== Plasmodium falciparum PF3D7_1435000 (Cytochrome c oxidase assembly protein COX15, putative) ==

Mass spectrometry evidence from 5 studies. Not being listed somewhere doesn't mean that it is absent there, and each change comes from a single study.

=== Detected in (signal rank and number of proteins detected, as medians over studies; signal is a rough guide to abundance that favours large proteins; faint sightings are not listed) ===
  stage V gametocytes  #940 of 2300 (1 study)
  cultured cells  #1400 of 3800 (2 studies, 1200 to 1500)
  gametocytes  #2000 of 4300 (1 study)
  asexual blood stage (Plasmodium falciparum with Homo sapiens)  #2900 of 5900 (1 study)

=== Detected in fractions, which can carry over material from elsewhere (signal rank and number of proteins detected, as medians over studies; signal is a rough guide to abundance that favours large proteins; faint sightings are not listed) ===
  gametocytes, 25-35% sucrose fraction  #190 of 1600 (1 study)
  gametocytes, 45-60% sucrose fraction  #280 of 1700 (1 study)
  gametocytes, 35-45% sucrose fraction  #320 of 1700 (1 study)